# Homo sapiens DAXX – Death domain-associated protein 6 [Q9UER7] (entries 1 to 206 of 413)

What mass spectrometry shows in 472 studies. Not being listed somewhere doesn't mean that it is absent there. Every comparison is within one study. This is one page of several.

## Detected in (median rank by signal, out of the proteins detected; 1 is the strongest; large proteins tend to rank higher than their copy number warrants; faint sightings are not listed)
* H460 cells  rank 1300 of 6500 (1 study)
* D283 Med cells  rank 2000 of 9600 (1 study)
* HEK293T cells (Homo sapiens with Severe acute respiratory syndrome coronavirus 2)  rank 1600 of 5200 (1 study)
* SU-DIPGXIII cells  rank 1200 of 2600 (1 study)
* NBL-S cells  rank 1500 of 3900 (1 study)
* AMO-1 cells  rank 1700 of 5300 (1 study)
* MD55A3 cells  rank 2200 of 7700 (1 study)
* MEG-01 cells  rank 2200 of 7300 (2 studies, 2000 to 2300)
* NLF cells  rank 1500 of 3600 (1 study)
* T cells  rank 1800 of 4700 (2 studies, 1300 to 2200)
* 1321N1 cells  rank 2700 of 11000 (1 study)
* SK-MEL-239 cells  rank 1800 of 4700 (1 study)
* germinal vesicle oocytes  rank 2100 of 6000 (1 study)
* BT-20 cells  rank 2500 of 8100 (1 study)
* 2-cell embryo  rank 2100 of 6100 (1 study)
* SCC13 cells  rank 1900 of 4400 (1 study)
* BT-549 cells  rank 2400 of 7000 (3 studies, 2000 to 3600)
* HK-2 cells (Homo sapiens with Severe acute respiratory syndrome coronavirus 2)  rank 1900 of 4300 (1 study)
* SCC-25 cells  rank 1700 of 3300 (1 study)
* pancreatic cancer cell lines  rank 1800 of 3500 (1 study)
* chronic lymphocytic leukemia cells  rank 2000 of 4000 (2 studies, 1700 to 2300)
* lymphoma cell lines  rank 2900 of 9100 (1 study)
* AC16 cells (Homo sapiens with Severe acute respiratory syndrome coronavirus 2)  rank 2100 of 4400 (1 study)
* QBI-293 cells  rank 2600 of 7000 (1 study)
* Merkel cell carcinoma xenograft tumor (Homo sapiens with Mus musculus)  rank 3300 of 11000 (1 study)
* ALL-SIL cells  rank 1900 of 3300 (1 study)
* HSB-2 cells  rank 1900 of 3300 (1 study)
* T-ALL cells  rank 2800 of 7500 (1 study)
* H9 embryonic stem cells  rank 2200 of 4600 (1 study)
* CD4+ T cells  rank 2900 of 7700 (2 studies, 2200 to 3600)
* OV81.2 cells  rank 2800 of 7200 (1 study)
* KYSE-270 cells  rank 3000 of 8300 (1 study)
* colon mucosa  rank 2400 of 4900 (1 study)
* NCI-H292 cells  rank 2600 of 6000 (1 study)
* diffuse intrinsic pontine glioma cells  rank 2100 of 3800 (1 study)
* BT40 cells  rank 2300 of 4600 (1 study)
* RKO cells  rank 2800 of 6500 (6 studies, 2400 to 4100)
* P12-ICHIKAWA cells  rank 2000 of 3300 (1 study)
* skin tumor  rank 2800 of 6500 (1 study)
* induced pluripotent stem cells  rank 3100 of 7700 (12 studies, middle half 2200 to 4100)
* HPB-ALL cells  rank 2000 of 3200 (1 study)
* 143B cells  rank 2400 of 4500 (1 study)
* peripheral blood leukocytes  rank 2200 of 4100 (1 study)
* OVCAR-8 cells  rank 2800 of 6300 (2 studies)
* CD34+ hematopoietic stem/progenitor cells  rank 2900 of 7000 (1 study)
* embryonic stem cells  rank 3000 of 7200 (5 studies, 2400 to 4300)
* luminal progenitor cells  rank 2700 of 5800 (1 study)
* CD8+ CAR-T cells  rank 2800 of 6400 (1 study)
* 293T cells (Homo sapiens with Severe acute respiratory syndrome coronavirus 2)  rank 3100 of 7600 (1 study)
* embryoid bodies  rank 3000 of 7200 (1 study)
* CCRF-CEM cells  rank 2100 of 3600 (1 study)
* Ramos cells  rank 2900 of 6600 (3 studies, 1900 to 4500)
* NALM-6 cells  rank 3200 of 8100 (1 study)
* HSC-6 cells  rank 2000 of 3200 (1 study)
* KARPAS-45 cells  rank 2100 of 3400 (1 study)
* iPSC-derived astrocytes  rank 3000 of 6900 (2 studies, 2800 to 3200)
* naive T cells  rank 2600 of 5400 (1 study)
* SK-MEL-28 cells  rank 3800 of 11000 (1 study)
* 293T cells  rank 3100 of 7600 (1 study)
* MNT-1 cells  rank 2700 of 5800 (2 studies, 1400 to 4100)
* EBC-1 cells  rank 2600 of 5000 (2 studies, 1700 to 3500)
* tonsil  rank 2600 of 5000 (1 study)
* OV231 cells  rank 3100 of 7200 (1 study)
* DKFZ-BT40 cells  rank 2700 of 5600 (1 study)
* Ewing sarcoma cells  rank 3100 of 7300 (1 study)
* KM12L4a cells  rank 2700 of 5600 (1 study)
* peripheral blood AML blasts  rank 2700 of 5500 (1 study)
* NT2-D1 cells  rank 2600 of 4800 (1 study)
* Hs 578T cells  rank 2800 of 5600 (2 studies, 2300 to 3300)
* MIA PaCa-2 cells  rank 3000 of 6400 (6 studies, 2400 to 4800)
* SK-N-SH cells (Homo sapiens with Severe acute respiratory syndrome coronavirus 2)  rank 2500 of 4600 (1 study)
* AC16 cells  rank 3000 of 6500 (2 studies)
* SK-N-BE(2)-C cells  rank 2600 of 4700 (1 study)
* BT-474 cells  rank 2900 of 6100 (3 studies, 2500 to 6300)
* naive pluripotent stem cells  rank 2500 of 4300 (1 study)
* Huh7 cells (Homo sapiens with Severe acute respiratory syndrome coronavirus 2)  rank 3300 of 7600 (1 study)
* K562 cells  rank 3000 of 6000 (22 studies, middle half 2600 to 3200)
* PEER cells  rank 2200 of 3400 (1 study)
* SU.86.86 cells  rank 3400 of 7900 (1 study)
* induced hepatocytes  rank 2900 of 5900 (1 study)
* MAST109 cells  rank 3600 of 8700 (1 study)
* A1847 cells  rank 2600 of 4400 (1 study)
* DU145 cells  rank 3000 of 6200 (2 studies, 2700 to 3400)
* mammary epithelial and breast cancer cell lines  rank 2500 of 4300 (1 study)
* Jurkat cells  rank 3100 of 6500 (13 studies, middle half 2200 to 3300)
* NCI-H2030 cells  rank 2900 of 5600 (2 studies, 2300 to 3600)
* MM.1S cells  rank 3200 of 6800 (5 studies, 2800 to 4400)
* SUP-T1 cells  rank 2200 of 3100 (1 study)
* VL-17A cells  rank 3000 of 6100 (1 study)
* ovarian clear cell carcinoma cells  rank 3100 of 6100 (1 study)
* memory T cells  rank 2900 of 5500 (1 study)
* HEK293 cells  rank 3300 of 7100 (30 studies, middle half 2700 to 4000)
* SK-N-BE(2) cells (Homo sapiens with Human alphaherpesvirus 3)  rank 2900 of 5600 (1 study)
* 451Lu cells  rank 2500 of 4000 (1 study)
* SaOS-2 cells  rank 2900 of 5400 (2 studies, 1500 to 4300)
* lung tumor  rank 3200 of 6600 (2 studies, 2300 to 4100)
* mesenchymal stem cells  rank 3400 of 7200 (2 studies, 2300 to 4400)
* MOLT-4 cells  rank 3000 of 5600 (2 studies, 2300 to 3700)
* LM3 cells  rank 2900 of 5300 (1 study)
* SUM159PT cells  rank 3300 of 6800 (2 studies, 2500 to 4100)
* colon cancer cells  rank 3100 of 6100 (1 study)
* MDA-MB-468 cells  rank 3100 of 6200 (4 studies, 2500 to 3800)
* SK-N-SH cells  rank 2300 of 3300 (1 study)
* HCT116 cells  rank 3300 of 6700 (18 studies, middle half 2800 to 4100)
* HT-29 cells  rank 3500 of 7500 (3 studies, 3400 to 5000)
* Flp-In 293 cells  rank 3600 of 7700 (1 study)
* COR-L24 cells  rank 3800 of 8500 (1 study)
* UM-UC-3 cells  rank 2900 of 5200 (1 study)
* SK-N-BE(2) cells  rank 3300 of 6600 (2 studies)
* THP-1 cells  rank 3200 of 6100 (9 studies, middle half 2700 to 4000)
* Ewing sarcoma xenograft tumors (Homo sapiens with Mus musculus)  rank 3100 of 5600 (1 study)
* neuroblastoma cells  rank 2500 of 3800 (1 study)
* SET-2 cells  rank 3200 of 5900 (1 study)
* Ishikawa cells  rank 3400 of 6800 (1 study)
* UT-7 cells  rank 3200 of 5900 (1 study)
* THP-1 macrophages (Homo sapiens with Vaccinia virus)  rank 3500 of 7200 (1 study)
* EGI-1 cells  rank 3200 of 5800 (1 study)
* SH-SY5Y cells  rank 3600 of 7500 (13 studies, middle half 3100 to 4500)
* trophectoderm-like cells  rank 3900 of 8600 (1 study)
* HAP1 cells  rank 3600 of 7200 (7 studies, 2500 to 5200)
* U2OS cells  rank 3600 of 7400 (9 studies, middle half 3300 to 4300)
* peripheral blood leukemia cells  rank 3200 of 5600 (3 studies, 3100 to 3500)
* HEK293T cells  rank 3300 of 6300 (27 studies, middle half 2400 to 3800)
* Mast97 cells  rank 3900 of 8700 (1 study)
* Panc-1 cells  rank 3700 of 7800 (3 studies, 2900 to 4100)
* HMC3 cells  rank 3800 of 8100 (2 studies, 3000 to 4600)
* H1299 cells  rank 3300 of 5900 (2 studies, 2700 to 3900)
* Calu-3 cells  rank 3700 of 7400 (2 studies, 3000 to 4400)
* NCI-H660 cells  rank 4200 of 9500 (1 study)
* HEL cells  rank 3200 of 5500 (1 study)
* BJ-5ta cells  rank 3500 of 6400 (1 study)
* DKFZ-BT66 cells  rank 3300 of 5700 (1 study)
* DAOY cells  rank 3300 of 5900 (2 studies, 3300 to 3400)
* T-REx-293 cells  rank 4100 of 8900 (1 study)
* CD4+ CAR-T cells  rank 3100 of 5100 (1 study)
* MDA-MB-231 cells  rank 3400 of 6200 (17 studies, middle half 2500 to 3800)
* stem cell-derived cerebral organoids  rank 3200 of 5600 (1 study)
* KCNR cells  rank 4100 of 8700 (1 study)
* iPSC-derived macrophages  rank 4200 of 9100 (1 study)
* renal proximal tubular epithelial cells (Homo sapiens with BK polyomavirus)  rank 3800 of 7500 (1 study)
* Huh7 xenograft tumor (Homo sapiens with Mus musculus)  rank 2900 of 4400 (1 study)
* HT-1080 cells  rank 4000 of 8200 (3 studies, 3400 to 5100)
* AML cells  rank 3300 of 5700 (2 studies, 3100 to 3600)
* iPSC-derived cardiac cells  rank 3700 of 6800 (1 study)
* U-937 cells  rank 3500 of 6100 (4 studies, 2200 to 3900)
* N/TERT-1 keratinocytes  rank 3700 of 6900 (1 study)
* LP-1 cells  rank 4000 of 8100 (1 study)
* neural progenitor cells  rank 3800 of 7300 (3 studies, 3400 to 3900)
* HEK293A cells  rank 3000 of 4400 (1 study)
* KMS-34 cells  rank 3100 of 4700 (1 study)
* cultured cancer cells  rank 4100 of 8300 (1 study)
* MCF-7 cells  rank 3800 of 7000 (14 studies, middle half 3000 to 4100)
* OCI-AML2 cells  rank 3300 of 5200 (2 studies, 2400 to 4200)
* renal proximal tubular epithelial cells  rank 3900 of 7500 (1 study)
* KG-1 cells  rank 3500 of 6000 (1 study)
* umbilical vein endothelial cells  rank 3600 of 6200 (2 studies)
* TT cells  rank 4100 of 8100 (1 study)
* urothelial cells (Homo sapiens with BK polyomavirus)  rank 4000 of 7500 (1 study)
* U-87 MG cells  rank 4100 of 7900 (2 studies, 3300 to 4900)
* A375 cells  rank 4000 of 7400 (6 studies, 2800 to 4700)
* gastric cancer cell lines  rank 4000 of 7500 (1 study)
* LNCaP AI cells  rank 3800 of 6700 (1 study)
* A2780 cells  rank 4000 of 7600 (2 studies, 2900 to 5100)
* urothelial cells  rank 4000 of 7500 (1 study)
* OCI-AML3 cells  rank 3300 of 5200 (2 studies, 2700 to 4000)
* cancer cell lines  rank 3900 of 7300 (1 study)
* dermal fibroblasts  rank 3500 of 5900 (3 studies, 3400 to 3900)
* prostate cancer cells  rank 4500 of 9600 (1 study)
* Flp-In T-REx 293 cells  rank 4200 of 8300 (1 study)
* THP-1 macrophages  rank 3400 of 5500 (3 studies, 3400 to 3800)
* Burkitt lymphoma tumor  rank 3200 of 4900 (1 study)
* SW480 cells  rank 4100 of 7900 (5 studies, 3100 to 6000)
* LS180 cells  rank 4900 of 11000 (1 study)
* U1 cells (Homo sapiens with Human immunodeficiency virus 1)  rank 3800 of 6400 (1 study)
* HEK293 Flp-In cells  rank 4300 of 8400 (1 study)
* PSN1 cells  rank 4500 of 8900 (1 study)
* peripheral blood mononuclear cells  rank 3700 of 5900 (3 studies, 2100 to 3800)
* Caco-2 cells (Homo sapiens with Severe acute respiratory syndrome coronavirus 2)  rank 3700 of 6100 (2 studies, 2500 to 4900)
* SK-MEL-2 cells  rank 3800 of 6600 (1 study)
* SCaBER cells  rank 3500 of 5400 (1 study)
* 22Rv1 cells  rank 4000 of 7000 (2 studies, 3700 to 4300)
* skin fibroblasts  rank 4100 of 7300 (2 studies, 3200 to 5000)
* neural stem cells  rank 4400 of 8400 (2 studies, 4200 to 4600)
* tumor pericytes  rank 3600 of 5600 (1 study)
* LPS141 cells  rank 3900 of 6600 (1 study)
* GSC456 glioblastoma stem cells  rank 4000 of 7000 (1 study)
* iPSC-derived cardiomyocytes  rank 3900 of 6500 (3 studies, 1900 to 3900)
* SW620 cells  rank 4100 of 7300 (2 studies)
* HepG2 cells  rank 4200 of 7700 (9 studies, middle half 3100 to 4400)
* kidney tubular epithelial cells  rank 4600 of 9200 (1 study)
* glioma stem cells  rank 4500 of 8500 (2 studies, 4000 to 4900)
* GAMG cells  rank 4000 of 7000 (2 studies, 3300 to 4800)
* neurons  rank 3700 of 5800 (1 study)
* iPSC-derived endothelial cells  rank 4000 of 6700 (1 study)
* HUVEC-CS cells  rank 3700 of 5900 (1 study)
* prostate cancer organoids  rank 4100 of 7100 (1 study)
* A549 cells (Homo sapiens with Influenza A virus)  rank 4600 of 8800 (2 studies, 2900 to 6300)
* OVCAR-3 cells  rank 4600 of 8700 (2 studies, 2600 to 6600)
* TEX cells  rank 4000 of 6800 (1 study)
* SK-BR-3 cells  rank 3700 of 5600 (1 study)
* RPMI-8226 cells  rank 3900 of 6200 (2 studies, 2900 to 4900)
* KBM-7 cells  rank 4300 of 7500 (1 study)
* ME-1 cells  rank 3800 of 5800 (1 study)
* OE33 cells  rank 3700 of 5500 (1 study)
* OPM-2 cells  rank 4500 of 8100 (1 study)
* T47D cells  rank 3800 of 5900 (3 studies, 2400 to 4100)